**Rasa1 – Ras GTPase-activating protein 1, Rattus norvegicus**

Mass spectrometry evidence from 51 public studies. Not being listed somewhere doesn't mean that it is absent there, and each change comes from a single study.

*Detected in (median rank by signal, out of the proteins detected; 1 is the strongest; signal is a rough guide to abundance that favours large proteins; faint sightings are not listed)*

* neurointermediate lobe of pituitary — rank 1100 of 7400 (2 studies, 940 to 1200)
* spermatids — rank 1000 of 4200 (1 study)
* lateral septum — rank 1000 of 3800 (1 study)
* spermatocytes — rank 1100 of 4300 (1 study)
* INS-1E cells — rank 2000 of 10000 (1 study)
* trigeminal ganglion — rank 1400 of 4800 (1 study)
* primitive heart tube — rank 1900 of 7100 (1 study)
* Sertoli cells — rank 1500 of 4400 (1 study)
* C6 cells — rank 860 of 1300 (1 study)
* cortical neurons — rank 1800 of 4700 (1 study)
* medial amygdala — rank 1800 of 4500 (1 study)
* heart primordium — rank 2300 of 7200 (1 study)
* cardiomyocytes — rank 1800 of 4200 (2 studies, 1400 to 2200)
* cultured neuronal cells — rank 2200 of 6300 (1 study)
* cerebellar white matter — rank 1900 of 4900 (1 study)
* cerebral cortex — rank 1800 of 3900 (1 study)
* cardiac fibroblasts — rank 1600 of 2800 (1 study)
* spinal cord — rank 2400 of 6200 (3 studies, 710 to 3000)
* neocortex — rank 1700 of 3300 (1 study)
* heart — rank 2500 of 6700 (1 study)
* cardiomyocyte-neuron co-culture — rank 1500 of 2500 (1 study)
* PC12 cells — rank 1700 of 2900 (2 studies, 700 to 2600)
* cerebellum molecular layer — rank 2300 of 5100 (1 study)
* left atrium — rank 2400 of 5600 (1 study)
* testis — rank 1800 of 3000 (4 studies, 1500 to 2500)
* nucleus accumbens — rank 2500 of 5900 (2 studies, 2400 to 2600)
* frontal cortex — rank 2500 of 5800 (2 studies, 1800 to 3200)
* right atrium — rank 2500 of 5700 (1 study)
* hippocampus — rank 2300 of 4600 (8 studies, middle half 2000 to 2700)
* brain — rank 1900 of 3300 (6 studies, 1100 to 2600)
* NR8383 cells — rank 2100 of 3700 (2 studies, 560 to 3700)
* medial prefrontal cortex — rank 2400 of 4500 (1 study)
* lung — rank 3100 of 7600 (2 studies, 2800 to 3400)
* left ventricle — rank 2600 of 5400 (1 study)
* astrocytes — rank 2200 of 3700 (1 study)
* right ventricle — rank 2900 of 5300 (1 study)
* kidney — rank 4400 of 7600 (2 studies, 4000 to 4900)
* bone marrow mesenchymal stromal cells — rank 4600 of 7300 (1 study)

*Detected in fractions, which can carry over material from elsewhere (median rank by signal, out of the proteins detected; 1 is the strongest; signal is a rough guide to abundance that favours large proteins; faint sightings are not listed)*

* INS-1E cells, cytoplasm — rank 840 of 6800 (1 study)
* cultured neurons, membranes — rank 550 of 2300 (1 study)
* L6 myoblasts, membranes — rank 1700 of 6200 (1 study)
* frontal cortex, synaptosomes — rank 1900 of 6700 (1 study)

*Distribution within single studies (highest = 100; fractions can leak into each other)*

* skeletal muscle 100, testis 92, lung 51, kidney 27
* angiotumoroids 100, tumor cell spheroids 90, microvascular fragment spheroids 34
* fractions of INS-1E cells: cytoplasm 100, whole 26, nucleus 3, membranes 2

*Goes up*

* angiotumoroids of primary rat breast tumor cells co-cultured with adipose-derived microvascular fragments in low-attachment culture vs spheroids of rat adipose-derived microvascular fragments grown in low-attachment culture; angiotumoroid (tumor cells plus microvascular fragments) vs microvascular fragment spheroid: 2.9x (n=4)
* membrane-enriched fraction of rat L6 myoblast cell line differentiated into myotubes; 3 days of differentiation vs undifferentiated myoblasts: 1.4x (n=3)
* membrane-enriched fraction of rat L6 myoblast cell line differentiated into myotubes; 7-day myotubes vs undifferentiated myoblasts: 1.5x (n=3)

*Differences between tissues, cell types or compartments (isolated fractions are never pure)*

* Rattus norvegicus INS-1E cells; cytoplasm vs total lysate: 2.8x higher (n=3)
* Rattus norvegicus INS-1E cells; membrane fraction vs total lysate: 14x lower (n=3)
* Rattus norvegicus INS-1E cells; nucleus vs total lysate: 10x lower (n=3)
* Rattus norvegicus; leg muscle vs kidney: 4.1x higher (n=4)
* Rattus norvegicus; testis vs kidney: 3.5x higher (n=4)